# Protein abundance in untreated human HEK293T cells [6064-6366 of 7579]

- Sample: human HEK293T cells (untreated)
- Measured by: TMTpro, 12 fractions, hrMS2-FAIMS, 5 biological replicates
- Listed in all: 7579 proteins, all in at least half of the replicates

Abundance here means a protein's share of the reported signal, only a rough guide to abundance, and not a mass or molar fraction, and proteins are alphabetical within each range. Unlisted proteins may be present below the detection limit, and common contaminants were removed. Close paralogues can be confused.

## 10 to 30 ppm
- ABHD11
- ABHD6
- ACOT8
- ACTB
- AGA
- AGPAT2
- AMD1
- AMMECR1
- AMZ2
- ARHGAP32
- ARHGAP39
- ARHGAP44
- ARHGEF10
- ARHGEF39
- ARL8A
- ATG101
- ATG4A
- ATXN7L3
- BAG1
- BEGAIN
- BTBD9
- BTN2A1
- CACNA2D2
- CAPG
- CARD8
- CBX6
- CCDC92
- CCHCR1
- CD151
- CEMIP2
- CETN3
- CMIP
- CNPY4
- COL18A1
- CPM
- CSNK1G2
- CTU1
- DEF6
- DEPDC1B
- DGKZ
- DHRS7B
- DNAJC1
- EFR3A
- ELF1
- ENDOG
- ERICH1
- EURL
- EXTL2
- FAM117A
- FBF1
- FBLN1
- FKRP
- FMNL2
- FSTL1
- GCH1
- GCSH
- GPAT4
- GPN1
- HCFC2
- HDAC4
- HDAC7
- IFT88
- IL6ST
- ITGA7
- ITM2B
- ITM2C
- KAT2B
- KCT2
- KLHL15
- KMT5C
- LDLRAP1
- LSM10
- MAGT1
- MALSU1
- MEMO1
- MEX3C
- MIEN1
- MIPOL1
- MORC4
- MRPL18
- MRPL23
- MSRB2
- MTRF1L
- NANP
- NAP1L2
- NEK7
- NFIX
- NKX2-4
- NME1
- NRP1
- PAX6
- PDZRN3
- PER1
- PHACTR2
- PLEKHF1
- POFUT2
- POGLUT1
- PPM1D
- PPP1R35
- PRR14
- PSTPIP2
- PTDSS2
- PUS3
- RAB34
- RAB5B
- RAP2A
- RESF1
- RNF31
- RNF41
- RPL22L1
- RSL24D1
- RTN4IP1
- SDR39U1
- SEC62
- SELENOO
- SERGEF
- SFMBT1
- SFT2D3
- SH3RF1
- SLC12A6
- SLC20A1
- SLC26A6
- SLC38A2
- SMARCA2
- SNX29
- SOX5
- SPATA24
- STAT2
- STAT6
- STX6
- SYNGR1
- TBC1D25
- TMEM102
- TMEM192
- TMEM201
- TMX4
- TRAF4
- TRAM1
- TRAPPC2
- TTC12
- UBE2E1
- UBE2F
- UBP1
- ULBP2
- UNKL
- USP37
- USP51
- VANGL1
- WDR7
- WDR83
- YIPF3
- ZBTB48
- ZDHHC2
- ZKSCAN4
- ZNF189
- ZNF22
- ZNF518A
- ZNF552
- ZNF711
- ZNF787

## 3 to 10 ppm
- ACSS2
- AP4B1
- APEX2
- ATP7A
- ATXN3
- BAHD1
- BBC3
- BCL2L13
- BCL7C
- C5orf24
- CBR3
- CCDC71L
- CCSAP
- CD109
- CDC42EP3
- CDKL5
- CDT1
- CENPS
- CES1
- CLYBL
- CNK3/IPCEF1
- CPEB2
- CPEB4
- CREBZF
- CRY1
- DCAF12
- DCLK1
- DCLRE1B
- DDHD1
- DOP1B
- DTNB
- DTWD2
- E2F5
- E2F8
- EGFR
- EHD2
- EHHADH
- ENKD1
- ENTR1
- ERGIC3
- EVL
- FADS1
- FAM107B
- FAM83G
- FBXL8
- FBXW11
- FDX2
- FIS1
- FLCN
- FLVCR1
- FSIP1
- GAREM1
- GBA2
- GNB5
- GNG10
- GRK6
- GTPBP8
- H2AC21
- HACE1
- HYI
- IFT70B
- JADE3
- JUN
- KCTD17
- KIT
- KSR1
- LRATD2
- LRFN1
- LRP6
- MARCHF7
- MCL1
- MDP1
- MED25
- METTL17
- METTL18
- METTL2B
- MFSD10
- MGST1
- MON1B
- MRPL41
- MTERF4
- MTFR2
- NAPRT
- NDST1
- NDUFA3
- NFKBIB
- NKX2-5
- NUBPL
- OSGEPL1
- OVCA2
- PDE8A
- PGS1
- PODXL2
- POLQ
- POLR3H
- PRIMPOL
- PTPRU
- RASA3
- RECQL4
- RETSAT
- RFXANK
- RMND1
- RND3
- RNF149
- RPS6KC1
- RPUSD3
- RTN4
- SEC61A1
- SH3GL2
- SIK2
- SLC38A1
- SMYD4
- SPINT2
- SS18
- SSH1
- SSR1
- SSR3
- SYT1
- TEAD3
- TIMM22
- TJAP1
- TMX3
- TRABD
- TRDMT1
- TRIM14
- TRIM44
- UBE3B
- UEVLD
- UQCC2
- UTP23
- VRK2
- WDFY3
- WDR37
- ZDHHC17
- ZDHHC5
- ZFP36L2
- ZFYVE26
- ZGRF1
- ZNF200
- ZNF280B
- ZNF280D
- ZNF358
- ZNF576